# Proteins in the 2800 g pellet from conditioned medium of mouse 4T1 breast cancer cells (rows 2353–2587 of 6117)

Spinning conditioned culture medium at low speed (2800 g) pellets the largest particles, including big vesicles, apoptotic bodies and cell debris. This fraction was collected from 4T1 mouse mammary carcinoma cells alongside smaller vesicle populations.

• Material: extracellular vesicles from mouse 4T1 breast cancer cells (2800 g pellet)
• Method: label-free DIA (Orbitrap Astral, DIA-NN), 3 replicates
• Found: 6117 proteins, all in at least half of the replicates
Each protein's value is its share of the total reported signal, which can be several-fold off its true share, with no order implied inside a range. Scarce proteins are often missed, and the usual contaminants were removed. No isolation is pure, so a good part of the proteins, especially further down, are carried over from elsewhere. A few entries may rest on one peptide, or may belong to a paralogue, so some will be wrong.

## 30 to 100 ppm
Aaas (Aladin): annotated in: nucleus and nuclear pore complex; Abhd14b (Putative protein-lysine deacylase ABHD14B): annotated in: cytoplasm and nucleus; Abhd4 ((Lyso)-N-acylphosphatidylethanolamine lipase); Acbd5 (Acyl-CoA-binding domain-containing protein 5): annotated in: peroxisome; Acox2 (Peroxisomal acyl-coenzyme A oxidase 2): annotated in: peroxisome; Acp3 (Prostatic acid phosphatase): annotated in: secreted and cell membrane; Acy1 (Aminoacylase-1): annotated in: cytoplasm; Ada (Adenosine deaminase): annotated in: cell membrane and cell junction; Adprs (ADP-ribosylhydrolase ARH3): annotated in: nucleus and cytoplasm; Aimp1 (Aminoacyl tRNA synthase complex-interacting multifunctional protein 1): annotated in: nucleus and cytoplasm; Aldh7a1 (Alpha-aminoadipic semialdehyde dehydrogenase): annotated in: cytoplasm and cytosol; Alg2 (Alpha-1,3/1,6-mannosyltransferase ALG2): annotated in: endoplasmic reticulum; Alg3 (Dol-P-Man:Man(5)GlcNAc(2)-PP-Dol alpha-1,3-mannosyltransferase): annotated in: endoplasmic reticulum; Ap3s1 (AP-3 complex subunit sigma-1): annotated in: Golgi and cytoplasmic vesicle membrane; Arih1 (E3 ubiquitin-protein ligase ARIH1): annotated in: cytoplasm and nucleus; Asap2 (Arf-GAP with SH3 domain, ANK repeat and PH domain-containing protein 2): annotated in: cytoplasm and Golgi; Atp2c2 (Calcium-transporting ATPase type 2C member 2): annotated in: Golgi and cell membrane; Atxn10 (Ataxin-10): annotated in: cytoplasm and perinuclear region; Bag3 (BAG family molecular chaperone regulator 3): annotated in: nucleus and cytoplasm; Bles03 (UPF0696 protein C11orf68 homolog); Bpnt1 (3'(2'),5'-bisphosphate nucleotidase 1).
Card19 (Caspase recruitment domain-containing protein 19): annotated in: endoplasmic reticulum and mitochondrion; Carmil1 (F-actin-uncapping protein LRRC16A): annotated in: cytoplasm and cytoskeleton; Cavin3 (Caveolae-associated protein 3): annotated in: cytoplasm and cytosol; Cbr1 (Carbonyl reductase [NADPH] 1): annotated in: cytoplasm; Cbr4 (3-oxoacyl-[acyl-carrier-protein] reductase): annotated in: mitochondrion; Ccdc22 (Coiled-coil domain-containing protein 22): annotated in: endosome and cytoplasm; Ccdc6 (Coiled-coil domain-containing protein 6): annotated in: cytoplasm and cytoskeleton; Cd40 (Tumor necrosis factor receptor superfamily member 5): annotated in: cell membrane and secreted; Cdc23 (Cell division cycle protein 23 homolog); Cers6 (Ceramide synthase 6): annotated in: endoplasmic reticulum; Cert1 (Ceramide transfer protein): annotated in: cytoplasm and Golgi; Chmp3 (Charged multivesicular body protein 3): annotated in: cytoplasm and cytosol; Clcn5 (H(+)/Cl(-) exchange transporter 5): annotated in: Golgi and endosome membrane; Cmtm4 (CKLF-like MARVEL transmembrane domain-containing protein 4): annotated in: membrane; Col16a1 (Collagen alpha-1(XVI) chain): annotated in: secreted and extracellular space; Crkl (Crk-like protein); Cryz (Quinone oxidoreductase): annotated in: cytoplasm; Csnk1a1 (Casein kinase I isoform alpha): annotated in: cytoplasm and cytoskeleton; Cuta (Protein CutA); Dars2 (Aspartate--tRNA ligase, mitochondrial): annotated in: mitochondrion; Dazap1 (DAZ-associated protein 1): annotated in: cytoplasm and nucleus.
Dbt (Lipoamide acyltransferase component of branched-chain alpha-keto acid dehydrogenase complex, mitochondrial): annotated in: mitochondrion; Ddx1 (ATP-dependent RNA helicase DDX1): annotated in: nucleus and cytoplasm; Dlgap4 (Disks large-associated protein 4): annotated in: membrane; Dmxl1 (DmX-like protein 1); Dnajc2 (DnaJ homolog subfamily C member 2): annotated in: nucleus and cytoplasm; Dtd1 (D-aminoacyl-tRNA deacylase 1): annotated in: nucleus and cytoplasm; Dynlt1 (Dynein light chain Tctex-type 1): annotated in: Golgi and cytoplasm; Efcab14 (EF-hand calcium-binding domain-containing protein 14); Efl1 (Elongation factor-like GTPase 1); Eif2b5 (Translation initiation factor eIF2B subunit epsilon): annotated in: cytoplasm and cytosol; Elmo3 (Engulfment and cell motility protein 3): annotated in: cytoplasm; Elp1 (Elongator complex protein 1): annotated in: cytoplasm and nucleus; Elp3 (Elongator complex protein 3): annotated in: cytoplasm and nucleus; Epb41l2 (Band 4.1-like protein 2): annotated in: cytoplasm and cytoskeleton; Eps15l1 (Epidermal growth factor receptor substrate 15-like 1): annotated in: cell membrane and nucleus; Exoc1 (Exocyst complex component 1): annotated in: midbody and midbody ring; Exosc4 (Exosome complex component RRP41): annotated in: cytoplasm and nucleus; Exosc8 (Exosome complex component RRP43): annotated in: cytoplasm and nucleus; Ext2 (Exostosin-2): annotated in: Golgi and endoplasmic reticulum; Extl3 (Exostosin-like 3): annotated in: endoplasmic reticulum and Golgi; Fahd2a (Oxaloacetate tautomerase Fahd2a, mitochondrial): annotated in: mitochondrion.
Fam241b (Protein FAM241B): annotated in: membrane; Fbxo6 (F-box only protein 6): annotated in: cytoplasm; Fech (Ferrochelatase, mitochondrial): annotated in: mitochondrion; Fkrp (Ribitol 5-phosphate transferase FKRP): annotated in: Golgi and secreted; Foxred1 (FAD-dependent oxidoreductase domain-containing protein 1): annotated in: mitochondrion; Fuca2 (Plasma alpha-L-fucosidase): annotated in: secreted; G3bp1 (Ras GTPase-activating protein-binding protein 1): annotated in: cytoplasm and cytosol; Gdi1 (Rab GDP dissociation inhibitor alpha): annotated in: cytoplasm and Golgi; Gfus (GDP-L-fucose synthase); Ggcx (Vitamin K-dependent gamma-carboxylase): annotated in: endoplasmic reticulum; Gja1 (Gap junction alpha-1 protein): annotated in: cell membrane and cell junction; Glt8d1 (Glycosyltransferase 8 domain-containing protein 1): annotated in: membrane; Gnpda1 (Glucosamine-6-phosphate deaminase 1): annotated in: cytoplasm; Golm1 (Golgi membrane protein 1): annotated in: Golgi; Gpat3 (Glycerol-3-phosphate acyltransferase 3): annotated in: endoplasmic reticulum; Gpat4 (Glycerol-3-phosphate acyltransferase 4): annotated in: endoplasmic reticulum; Gpn3 (GPN-loop GTPase 3); Gspt1 (Eukaryotic peptide chain release factor GTP-binding subunit ERF3A); Gyg1 (Glycogenin-1): annotated in: cytoplasm and nucleus; Gys1 (Glycogen [starch] synthase, muscle); H2-Eb1 (H-2 class II histocompatibility antigen, E-S beta chain): annotated in: membrane.
H2-Q8 (H-2 class I histocompatibility antigen, Q8 alpha chain): annotated in: membrane; Hnrnpul2 (Heterogeneous nuclear ribonucleoprotein U-like protein 2): annotated in: nucleus; Hook3 (Protein Hook homolog 3): annotated in: cytoplasm and cytoskeleton; Ifi202 (Interferon-activable protein 202): annotated in: cytoplasm and nucleus; Ifnar2 (Interferon alpha/beta receptor 2): annotated in: cell membrane and secreted; Inpp5a (Inositol polyphosphate-5-phosphatase A): annotated in: cell membrane and cell projection; Inpp5k (Inositol polyphosphate 5-phosphatase K): annotated in: endoplasmic reticulum and cytoplasm; Itgb2 (Integrin beta-2): annotated in: cell membrane and membrane raft; Lactb2 (Endoribonuclease LACTB2): annotated in: mitochondrion; Lad1 (Ladinin-1): annotated in: secreted and extracellular space; Ldah (Lipid droplet-associated hydrolase): annotated in: lipid droplet and endoplasmic reticulum; Lmbrd2 (G-protein coupled receptor-associated protein LMBRD2): annotated in: cell membrane; Lrrc47 (Leucine-rich repeat-containing protein 47); Lsm12 (Protein LSM12): annotated in: cytoplasm; Lsm2 (U6 snRNA-associated Sm-like protein LSm2): annotated in: nucleus; Lsm7 (U6 snRNA-associated Sm-like protein LSm7): annotated in: nucleus; Ltbp2 (Latent-transforming growth factor beta-binding protein 2): annotated in: secreted and extracellular space; Luc7l2 (Putative RNA-binding protein Luc7-like 2): annotated in: nucleus and nucleoplasm; Ly6c1 (Lymphocyte antigen 6C1): annotated in: cell membrane; Mad2l1 (Mitotic spindle assembly checkpoint protein MAD2A): annotated in: nucleus and chromosome; Man2b2 (Epididymis-specific alpha-mannosidase): annotated in: secreted.
Map2k2 (Dual specificity mitogen-activated protein kinase kinase 2): annotated in: cytoplasm and membrane; Matn2 (Matrilin-2): annotated in: secreted; Mcm2 (DNA replication licensing factor MCM2): annotated in: nucleus and chromosome; Mcm6 (DNA replication licensing factor MCM6): annotated in: nucleus and chromosome; Mfsd6 (Major facilitator superfamily domain-containing protein 6): annotated in: membrane; Micu1 (Calcium uptake protein 1, mitochondrial): annotated in: mitochondrion; Mlkl (Mixed lineage kinase domain-like protein): annotated in: cytoplasm and cell membrane; Mmut (Methylmalonyl-CoA mutase, mitochondrial): annotated in: mitochondrion and cytoplasm; Mrpl1 (Large ribosomal subunit protein uL1m): annotated in: mitochondrion; Mrpl20 (Large ribosomal subunit protein bL20m): annotated in: mitochondrion; Mrpl45 (Large ribosomal subunit protein mL45): annotated in: mitochondrion; Mrpl46 (Large ribosomal subunit protein mL46): annotated in: mitochondrion; Mrps2 (Small ribosomal subunit protein uS2m): annotated in: mitochondrion; Mrps33 (Small ribosomal subunit protein mS33): annotated in: mitochondrion; Mrps9 (Small ribosomal subunit protein uS9m): annotated in: mitochondrion; Mrto4 (mRNA turnover protein 4 homolog): annotated in: nucleus and nucleolus; Mta2 (Metastasis-associated protein MTA2): annotated in: nucleus; Mtmr2 (Phosphatidylinositol-3,5-bisphosphate 3-phosphatase MTMR2): annotated in: cytoplasm and early endosome membrane; Mttp (Microsomal triglyceride transfer protein large subunit): annotated in: endoplasmic reticulum and Golgi; Myef2 (Myelin expression factor 2): annotated in: nucleus; Naa10 (N-alpha-acetyltransferase 10): annotated in: cytoplasm and nucleus.
Nadk2 (NAD kinase 2, mitochondrial): annotated in: mitochondrion; Nae1 (NEDD8-activating enzyme E1 regulatory subunit): annotated in: cell membrane; Nhp2 (H/ACA ribonucleoprotein complex subunit 2): annotated in: nucleus and nucleolus; Nisch (Nischarin): annotated in: cell membrane and cytoplasm; Nlrx1 (NLR family member X1): annotated in: mitochondrion; Nploc4 (Nuclear protein localization protein 4 homolog): annotated in: cytoplasm and cytosol; Ogfod3 (2-oxoglutarate and iron-dependent oxygenase domain-containing protein 3): annotated in: membrane; P2rx4 (P2X purinoceptor 4): annotated in: cell membrane and lysosome; Paox (Peroxisomal N(1)-acetyl-spermine/spermidine oxidase): annotated in: peroxisome and cytoplasm; Papss1 (Bifunctional 3'-phosphoadenosine 5'-phosphosulfate synthase 1); Pcbd2 (Pterin-4-alpha-carbinolamine dehydratase 2); Pcmtd1 (Protein-L-isoaspartate O-methyltransferase domain-containing protein 1): annotated in: cytoplasm and membrane; Pdcd4 (Programmed cell death protein 4): annotated in: nucleus and cytoplasm; Pdxp (Chronophin): annotated in: cytoplasm and cytosol; Pdzd8 (PDZ domain-containing protein 8): annotated in: endoplasmic reticulum; Pi4k2a (Phosphatidylinositol 4-kinase type 2-alpha): annotated in: Golgi and membrane raft; Pigb (GPI alpha-1,2-mannosyltransferase 3): annotated in: endoplasmic reticulum; Pigw (Glucosaminyl-phosphatidylinositol-acyltransferase PIGW): annotated in: endoplasmic reticulum; Plcd1 (1-phosphatidylinositol 4,5-bisphosphate phosphodiesterase delta-1); Plin2 (Perilipin-2): annotated in: membrane and lipid droplet; Plod1 (Procollagen-lysine,2-oxoglutarate 5-dioxygenase 1): annotated in: rough endoplasmic reticulum membrane.
Porcn (Protein-serine O-palmitoleoyltransferase porcupine): annotated in: endoplasmic reticulum; Ppif (Peptidyl-prolyl cis-trans isomerase F, mitochondrial): annotated in: mitochondrion; Ppp2r5a (Serine/threonine-protein phosphatase 2A 56 kDa regulatory subunit alpha isoform): annotated in: cytoplasm and nucleus; Ppp3cb (Serine/threonine-protein phosphatase 2B catalytic subunit beta isoform): annotated in: cytoplasm; Ppt1 (Palmitoyl-protein thioesterase 1): annotated in: lysosome and secreted; Prcp (Lysosomal Pro-X carboxypeptidase): annotated in: lysosome; Prkaa1 (5'-AMP-activated protein kinase catalytic subunit alpha-1): annotated in: cytoplasm and nucleus; Prkacb (cAMP-dependent protein kinase catalytic subunit beta): annotated in: cytoplasm and cell membrane; Prpf38b (Pre-mRNA-splicing factor 38B): annotated in: nucleus; Prrc2c (Protein PRRC2C): annotated in: cytoplasm and stress granule; Psmd9 (26S proteasome non-ATPase regulatory subunit 9); Psme3 (Proteasome activator complex subunit 3): annotated in: nucleus and cytoplasm; Psmg1 (Proteasome assembly chaperone 1): annotated in: cytoplasm and endoplasmic reticulum; Psmg2 (Proteasome assembly chaperone 2): annotated in: nucleus; Ptgr3 (Prostaglandin reductase-3): annotated in: peroxisome; Ptprk (Receptor-type tyrosine-protein phosphatase kappa): annotated in: membrane; Puf60 (Poly(U)-binding-splicing factor PUF60): annotated in: nucleus; Pxylp1 (2-phosphoxylose phosphatase 1): annotated in: Golgi; Rab23 (Ras-related protein Rab-23): annotated in: cell membrane and cytoplasm; Rab27b (Ras-related protein Rab-27B): annotated in: membrane and late endosome; Rap1gds1 (Rap1 GTPase-GDP dissociation stimulator 1): annotated in: cytoplasm and cytosol.
Reep6 (Receptor expression-enhancing protein 6): annotated in: endoplasmic reticulum and cytoplasmic vesicle; Rmdn3 (Regulator of microtubule dynamics protein 3): annotated in: mitochondrion and cytoplasm; Rnf213 (E3 ubiquitin-protein ligase RNF213): annotated in: cytoplasm and cytosol; Rnps1 (RNA-binding protein with serine-rich domain 1): annotated in: nucleus and cytoplasm; Rwdd1 (RWD domain-containing protein 1); Sec24a (Protein transport protein Sec24A): annotated in: cytoplasmic vesicle and copii-coated vesicle membrane; Sepsecs (O-phosphoseryl-tRNA(Sec) selenium transferase): annotated in: cytoplasm; Serhl (Serine hydrolase-like protein): annotated in: cytoplasm and perinuclear region; Serpine1 (Plasminogen activator inhibitor 1): annotated in: secreted; Setd3 (Actin-histidine N-methyltransferase): annotated in: cytoplasm and nucleus; Sf3b6 (Splicing factor 3B subunit 6): annotated in: nucleus; Skic3 (Superkiller complex protein 3): annotated in: cytoplasm and nucleus; Slc20a1 (Sodium-dependent phosphate transporter 1): annotated in: cell membrane; Slc23a2 (Solute carrier family 23 member 2): annotated in: cell membrane; Slc9a1 (Sodium/hydrogen exchanger 1): annotated in: cell membrane and basolateral cell membrane; Smarcc1 (SWI/SNF complex subunit SMARCC1): annotated in: nucleus and cytoplasm; Smdt1 (Essential MCU regulator, mitochondrial): annotated in: mitochondrion; Smim15 (Small integral membrane protein 15): annotated in: membrane; Snf8 (Vacuolar-sorting protein SNF8): annotated in: cytoplasm and endosome membrane; Sorcs2 (VPS10 domain-containing receptor SorCS2): annotated in: cell membrane and cell projection; Stambpl1 (AMSH-like protease).
Stard3 (StAR-related lipid transfer protein 3): annotated in: late endosome membrane; Stk24 (Serine/threonine-protein kinase 24): annotated in: cytoplasm and nucleus; Stub1 (E3 ubiquitin-protein ligase CHIP): annotated in: cytoplasm and nucleus; Tbc1d15 (TBC1 domain family member 15): annotated in: cytoplasm; Tbl2 (Transducin beta-like protein 2); Tbrg4 (FAST kinase domain-containing protein 4): annotated in: mitochondrion; Thoc5 (THO complex subunit 5 homolog): annotated in: nucleus and cytoplasm; Thumpd1 (THUMP domain-containing protein 1); Timm23 (Mitochondrial import inner membrane translocase subunit Tim23): annotated in: mitochondrion; Timmdc1 (Complex I assembly factor TIMMDC1, mitochondrial): annotated in: mitochondrion; Tjp2 (Tight junction protein 2): annotated in: cell junction and adherens junction; Tkfc (Triokinase/FMN cyclase); Tlcd1 (TLC domain-containing protein 1): annotated in: cell membrane; Tln2 (Talin-2): annotated in: cytoplasm and cell junction; Tmem104 (Transmembrane protein 104): annotated in: membrane; Tmem186 (Transmembrane protein 186): annotated in: mitochondrion; Tmem245 (Transmembrane protein 245): annotated in: membrane; Tmem254 (Transmembrane protein 254): annotated in: membrane; Tmem40 (Transmembrane protein 40): annotated in: membrane; Tmem9b (Transmembrane protein 9B): annotated in: lysosome and early endosome membrane; Tollip (Toll-interacting protein): annotated in: cytoplasm and endosome.
Tor1a (Torsin-1A): annotated in: endoplasmic reticulum and nucleus; Tpcn1 (Two pore calcium channel protein 1): annotated in: lysosome and endosome membrane; Tpd52l1 (Tumor protein D53); Trip10 (Cdc42-interacting protein 4): annotated in: cytoplasm and cytoskeleton; Trir (Telomerase RNA component interacting RNase); Trmt112 (Multifunctional methyltransferase subunit TRM112-like protein): annotated in: nucleus and nucleoplasm; Txlna (Alpha-taxilin); Txndc17 (Thioredoxin domain-containing protein 17): annotated in: cytoplasm; U2surp (U2 snRNP-associated SURP motif-containing protein): annotated in: nucleus; Ube2j1 (Ubiquitin-conjugating enzyme E2 J1): annotated in: endoplasmic reticulum; Uckl1 (Uridine-cytidine kinase-like 1): annotated in: cytoplasm and nucleus; Umps (Uridine 5'-monophosphate synthase); Uqcc4 (Ubiquinol-cytochrome c reductase complex assembly factor 4): annotated in: mitochondrion; Utp20 (Small subunit processome component 20 homolog): annotated in: nucleus and nucleolus; Vars2 (Valine--tRNA ligase, mitochondrial): annotated in: mitochondrion; Vma12 (Vacuolar ATPase assembly protein VMA12): annotated in: cytoplasmic vesicle and copi-coated vesicle membrane; Vps26b (Vacuolar protein sorting-associated protein 26B): annotated in: cytoplasm and membrane; Vps4a (Vacuolar protein sorting-associated protein 4A): annotated in: late endosome membrane and midbody; Wbp2 (WW domain-binding protein 2): annotated in: cytoplasm and nucleus; Wdr43 (WD repeat-containing protein 43): annotated in: nucleus and nucleolus; Wdr5 (WD repeat-containing protein 5): annotated in: nucleus.
Xrn2 (5'-3' exoribonuclease 2): annotated in: nucleus and nucleolus; Xxylt1 (Xyloside xylosyltransferase 1): annotated in: endoplasmic reticulum; Yif1a (Protein YIF1A): annotated in: endoplasmic reticulum and Golgi; Yipf1 (Protein YIPF1): annotated in: Golgi and late endosome membrane.